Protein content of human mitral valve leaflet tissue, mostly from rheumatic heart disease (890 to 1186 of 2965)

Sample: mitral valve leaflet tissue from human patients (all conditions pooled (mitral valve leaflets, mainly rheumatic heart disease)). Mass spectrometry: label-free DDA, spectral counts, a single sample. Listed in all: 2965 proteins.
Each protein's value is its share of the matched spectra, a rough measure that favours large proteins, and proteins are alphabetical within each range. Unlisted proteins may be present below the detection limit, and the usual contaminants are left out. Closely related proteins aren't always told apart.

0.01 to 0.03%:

AAMDC
ACOT2
ACOT9
ACP1
ADIRF
ADK
AHNAK2
AIFM1
AP1B1
APOA2
APOH
APOL1
ARF4
ARF6
ARL6IP5
ARPC3
ARPC4
ATP5PF
ATP6V1A
ATP6V1B2
ATP6V1E1
BCAM
BDH2
BSG
BST1
C1QBP
C4A
C4BPA
CAP2
CASQ2
CBR3
CD74
CD81
CHCHD3
CLIC2
CLTA
CLTB
CNP
COLEC12
COMT
COPS4
COX6C
CPQ
CRKL
CRP
CRTAC1
CSE1L
CST3
CTNND1
CUTA
CYBRD1
DAB2
DAG1
DDAH1
DDOST
DHRS7
DLAT
DNAJA2
DNPEP
DPP7
DUSP3
ECI1
EFEMP2
EIF2S1
EIF2S2
EIF3CL
EIF3E
EIF3F
EIF3I
EIF3L
EIF4A1
EIF5
EPDR1
EPS15
EPS15L1
ERAP1
ERGIC1
ERLIN2
ERO1A
ERP44
EXOC4
FABP4
FABP5
FAM114A1
FARSB
FASN
FBN1
FHL1
FIS1
FKBP10
FKBP3
FKBP4
FRZB
FSCN1
FUS
GBE1
GBP1
GET3
GGH
GLG1
GNG12
GPC1
GSR
GSTK1
GSTT1
GYG1
H1-10
H2AC21
H3-3A
H3BN98 – 40S ribosomal protein S15a
H3BNC9 – 40S ribosomal protein S17
H6PD
HAPLN3
HARS1
HDGFL3
HEXA
HLA-B
HNMT
HNRNPA0
HNRNPDL
HPR
HPRT1
HSDL2
IAH1
IDH3A
IGFBP7
IGHA2
IGHV3-15
IGHV3-49
IGKV1-8
IGKV4-1
IGLV3-10
IMPA1
IPO7
IST1
ITGB5
ITM2B
KARS1
KLC1
LIMA1
LMNB1
LPA
LRPAP1
LRRC47
LRRC59
LTBP1
LTF
LYZ
MACROH2A1
MAOA
MAT2A
METTL7A
MPST
MRC1
MTAP
MTDH
MYO1B
MYOZ2
NANS
NARS1
NAXE
NDUFA5
NDUFS2
NDUFV2
NID1
NMT1
NNMT
NQO2
NRP1
OMD
OPA1
OPTN
OTUB1
OXSR1
PACSIN2
PAFAH1B2
PALM2AKAP2
PDAP1
PDCD5
PEDS1-UBE2V1
PFDN2
PFKL
PFN2
PGLS
PGRMC2
PHPT1
PIP4K2A
PLIN4
PLXNB2
PNP
PPP2CB
PPP3CA
PPP3R1
PRKG1
PRPSAP2
PSIP1
PSMA1
PSMA4
PSMB2
PSMB3
PSMB6
PSMC5
PSMD1
PSMD12
PSMD3
PSMD4
PTGDS
PTGR1
PTPN11
PTX3
PXDN
PYCARD
RAB21
RAB5B
RAN
RBBP4
RBMX
RBP1
RHOG
RO60
ROCK2
RPL11
RPL14
RPL15
RPL22
RPS10
RPS16
RPS21
RPS25
RPS6
RPS7
RUVBL1
S100A16
S100A8
SEC11A
SEC23A
SELENOP
SEPTIN8
SERPINA10
SGCB
SH3BGRL3
SHBG
SKP1
SLC25A1
SLC25A24
SLC25A6
SLC2A1
SLMAP
SMOC1
SNCG
SNX9
SORBS2
SPARCL1
SPP2
SPTA1
SRL
SRSF1
SSR1
SSR4
STAT3
STK24
STOML2
STX12
SUB1
SYNM
SYNPO
SYPL1
TARDBP
TBCA
TGOLN2
THBS3
THBS4
TIMP1
TIMP3
TJP1
TKFC
TMOD1
TMX4
TNPO1
TOR1AIP1
TPM3
TPPP3
TRA2B
TRAP1
TRIM25
TWF2
TXN
TXNL1
TXNRD1
U2AF2
UBE2L3
UFL1
UQCRFS1
USO1
VASP
VPS26A
ZYX